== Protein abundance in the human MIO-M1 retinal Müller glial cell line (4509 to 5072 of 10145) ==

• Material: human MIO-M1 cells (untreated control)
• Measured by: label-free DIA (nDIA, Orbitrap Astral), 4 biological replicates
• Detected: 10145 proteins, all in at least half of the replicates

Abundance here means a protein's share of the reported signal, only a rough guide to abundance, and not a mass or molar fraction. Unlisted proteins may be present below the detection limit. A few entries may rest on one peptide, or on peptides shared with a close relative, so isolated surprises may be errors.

gene_name,share (ppm)
CDS2,19
RNASET2,19
UBE2A,19
TGFBRAP1,19
RRP7A,19
HMG20A,19
NAT14,19
TPRKB,19
AKAP13,19
ZNFX1,19
EPM2AIP1,19
SMAP2,19
GPALPP1,19
TCEAL4,19
TGFB1,19
SDAD1,19
TGS1,19
ATRAID,19
IFRD1,19
CNOT11,19
SSR3,19
RELCH,19
GSKIP,19
MZT1,19
KIAA0319L,19
QRICH1,19
SRBD1,19
ATP11C,19
ECSIT,19
TMEM104,19
VMP1,19
STK17A,19
DUS2,19
PXMP2,19
MRPS12,19
CDC34,19
SLC37A3,19
PIP5K1A,19
CEP55,19
MED4,19
PSME4,19
SEPHS2,19
SLU7,19
MACO1,19
DVL1,19
SFXN4,19
NCAPG2,19
NIPBL,19
FABP7,19
RAB33B,19
MAP3K4,19
CCDC12,19
SCAF1,19
CIC,19
PDIK1L,19
PEAK1,19
RBM5,19
TANC1,19
URGCP,19
BCAP29,19
FCHO2,19
HSP90AB3P,19
EYA3,19
SLC66A3,19
UCKL1,19
ADPRM,19
COX17,19
CYTH2,19
KRT23,19
ATF7IP,19
SHROOM3,19
BAK1,19
PPP2R2D,19
E2F5,19
CTU2,19
CENPV,19
ANAPC2,19
BAG5,19
RUNX2,19
RAD18,19
TRMT61A,19
DCAF1,19
CCDC86,19
MED6,19
ATPAF2,19
AVEN,19
RANBP10,19
PEX1,19
HSD17B14,19
DMXL1,19
PHKB,19
RRM2B,19
NSMCE3,19
LRRC7,19
FBXW10,19
MED14,19
INPP1,19
ERF,19
CANT1,19
XPO4,19
DNAJC1,19
STX17,19
CASP2,19
EIF5A2,19
GJA1,19
OPA3,19
ZDHHC5,19
TMEM160,19
HMGA2,19
SPDL1,19
COL5A2,19
KIF21A,19
UBAC1,19
KIAA2013,19
PDF,19
GOLGA1,19
LRCH3,19
DNAJC17,19
UNG,18
NDUFA3,18
TSC22D4,18
CEP97,18
PDCD2L,18
ZNF428,18
CHD1,18
ROR2,18
ARL6,18
MBLAC2,18
KIF20A,18
ZC3H7A,18
DESI1,18
MAP3K7,18
GCSH,18
TONSL,18
BRD3,18
GON7,18
DDI2,18
PHYH,18
CENPC,18
ZC3H13,18
PDLIM2,18
UTP6,18
SAP130,18
ZC3H4,18
MAN1A1,18
TRMT1,18
TMED8,18
SPG7,18
CCDC137,18
TMT1B,18
CTSK,18
PPP4R3B,18
SBNO1,18
BTAF1,18
INCENP,18
TRIP4,18
ARHGEF17,18
SMARCD3,18
TBC1D22A,18
SMG8,18
CNNM4,18
GEMIN8,18
JAGN1,18
APAF1,18
TUSC3,18
COQ8A,18
DPYD,18
NT5C,18
NAV1,18
ELP4,18
STK3,18
CCPG1,18
TEX2,18
CRIPT,18
DNAH12,18
ITCH,18
GEMIN2,18
SMARCD1,18
OASL,18
PRKD2,18
GULP1,18
MRPL55,18
TRIM26,18
FADS1,18
ZYG11B,18
ENDOG,18
DLGAP5,18
SMYD3,18
PTPRF,18
FAP,18
CCDC97,18
TRAPPC8,18
DNAJC21,18
RSRC1,18
LGMN,18
AGO3,18
KATNB1,18
TMEM41B,18
KIF3B,18
DOCK9,18
CNOT4,18
DDX31,18
SLC30A9,18
SOS1,18
TOMM6,18
GEMIN7,18
PRCC,18
TRIM27,18
WDR47,18
CCDC71L,18
SELENOT,18
NFIB,18
POGLUT2,18
LOX,18
PCDHGC3,18
NME7,18
HSD17B7,18
WLS,18
DCBLD2,18
TRIM32,18
THG1L,18
VMA12,18
CCNDBP1,18
TRAPPC12,18
ALG9,18
FIBP,18
CYBC1,18
IRAK1,18
ZNHIT2,18
GSTA1,18
BCKDHB,17
CHMP6,17
CEP250,17
POTEKP,17
MICALL1,17
TIMP2,17
SLC33A1,17
POLR2D,17
VIRMA,17
ANAPC1,17
CDCA8,17
TMBIM1,17
RMC1,17
GOLM1,17
THOC5,17
MAGEC1,17
OGFOD3,17
AGRN,17
MNAT1,17
POLR3C,17
MCM3AP,17
RPS6KB2,17
RSRC2,17
SLC2A14,17
TMEM192,17
NEO1,17
HAUS4,17
BSCL2,17
C19orf12,17
PET100,17
MGLL,17
MRPL27,17
AFF4,17
CASTOR2,17
TBC1D4,17
SERPINB5,17
COX11,17
OS9,17
CHPF2,17
EMC10,17
ACADS,17
DDX28,17
MRPL57,17
SYNRG,17
COQ6,17
CSNK1G3,17
TARBP2,17
SIRT2,17
THNSL1,17
SYF2,17
INTS14,17
FAS,17
TMEM126B,17
HACL1,17
SURF1,17
SFSWAP,17
UBIAD1,17
NGLY1,17
ALG10,17
CMC2,17
SLC38A1,17
SAMD1,17
ASCC1,17
SPAST,17
RPP25L,17
COA7,17
PPP2R5A,17
LIMCH1,17
RNF25,17
UGGT2,17
RIGI,17
SNX24,17
BPHL,17
L2HGDH,17
HEXIM1,17
LYN,17
DOCK6,17
GRN,17
PTPMT1,17
AHDC1,17
COPZ2,17
FEZ2,17
ECD,17
RAPGEF1,17
FNBP4,17
CCDC9B,17
ZZEF1,17
MAP1LC3A,17
PLPP3,17
UPF3B,17
TXLNG,17
ARID1B,17
KYAT1,17
PRKD1,17
CLEC16A,17
FAM210A,17
VPS41,17
DTX3L,17
SNX30,17
GORASP1,17
PCP4,17
TIMM22,17
SH3BGR,17
INTS10,17
TTI1,17
FOXK2,17
RBPMS,17
ASF1A,17
CROT,17
SYNC,17
COG1,17
B3GALT6,17
CC2D2A,17
PPP2CB,17
HDAC3,17
STXBP2,17
POLR3E,17
GGPS1,17
KRIT1,17
VEZF1,17
COL7A1,17
KIF1A,17
SLC25A32,17
PDK1,17
TCF25,17
RNF214,17
QRSL1,17
ALG13,17
TTC39C,17
PPP4R2,17
ZMIZ2,17
TBC1D20,17
APOBEC3F,17
KLHDC4,17
SEC14L2,17
GNL3L,17
NKIRAS2,17
NOM1,17
UTP11,17
UBE2Q2,17
ORC5,17
GTSE1,17
RPAP1,17
YEATS2,17
PPP1R11,17
SSBP3,17
DCN,17
CDC45,17
NOP10,16
SMIM20,16
WAPL,16
PEX5,16
RXRA,16
SACS,16
GLT8D1,16
GDAP1,16
SLC25A40,16
NUDT16L1,16
LHPP,16
GRB10,16
POLA2,16
ASF1B,16
INTS2,16
SLC39A7,16
RTN4IP1,16
ADGRG1,16
FKBP7,16
BLOC1S4,16
COG3,16
CHM,16
MXRA8,16
DGCR8,16
HAUS6,16
PRSS23,16
NCOR1,16
MRTFB,16
CLMP,16
GK,16
KTI12,16
GNPAT,16
CASTOR1,16
DSN1,16
PRKG2,16
ITSN2,16
ARID2,16
VRK2,16
SLC30A5,16
UBR2,16
ARHGEF12,16
JAK1,16
LYSMD2,16
UBE2Q1,16
RBM19,16
MGP,16
RIPK2,16
BCR,16
COX19,16
ARFIP2,16
MIS12,16
RBM26,16
STX19,16
ERCC6,16
COLGALT2,16
PSMG4,16
HIRIP3,16
SLX9,16
ITGA7,16
FASTKD2,16
CDK8,16
MAPK10,16
AURKC,16
MECR,16
DNMBP,16
TJAP1,16
TAOK2,16
WDR35,16
TUBGCP4,16
TRIM11,16
BOD1L1,16
POTEJ,16
PLEKHF2,16
CHD8,16
TOP3B,16
PRKRIP1,16
PRUNE1,16
INTS8,16
PTPRA,16
PNPLA7,16
VPS37C,16
FAM177A1,16
PI4K2B,16
POP4,16
DEDD,16
MPHOSPH8,16
KCTD9,16
FBN2,16
FCF1,16
FNBP1,16
TPRG1L,16
ZCRB1,16
PIK3CA,16
MDP1,16
UBR7,16
USP25,16
EZH2,16
STRBP,16
ALG6,16
PRPF39,16
RCE1,16
GTF2H4,16
AGPAT4,16
TRAPPC2L,16
MACROD1,16
DSCC1,16
LCMT1,16
BLTP3A,16
PBX1,16
NEDD1,16
STAMBPL1,16
PHF8,16
SMG9,16
LONP2,16
CD70,16
AGPAT2,16
CHCHD7,16
KCMF1,16
XIAP,16
SCML2,16
CUSTOS,16
MTFR1L,16
COX15,16
OXSM,16
C17orf75,16
TFDP1,16
TERF2,16
ITM2B,16
SMARCA2,16
HIP1R,16
ZFP91,16
MZT2B,16
NCS1,16
ADA,16
FNBP1L,16
PCDHGA9,16
ABCB6,16
VSNL1,15
BRD8,15
RBKS,15
PPIL2,15
ARHGAP5,15
SCD5,15
ZFP36L1,15
ARSB,15
PDZD11,15
ITPR2,15
GNAO1,15
USP3,15
PTPRS,15
FRRS1,15
BPGM,15
MED30,15
NAA35,15
DHX40,15
CTIF,15
DHX33,15
MTMR1,15
VTI1A,15
ZNG1A,15
COL10A1,15
UQCC3,15
BRI3BP,15
NSD2,15
RPS6KA2,15
VMA22,15
BCAR3,15
FHIP2B,15
COBLL1,15
USP28,15
SLC38A10,15
PALS1,15
MFAP4,15
MTCL1,15
FASTKD5,15
FAM20B,15
GBP3,15
TRUB2,15
KAT7,15
DDHD2,15
MAU2,15
NSMCE1,15
ARIH2,15
CCNB1,15
SIRPA,15
BRAP,15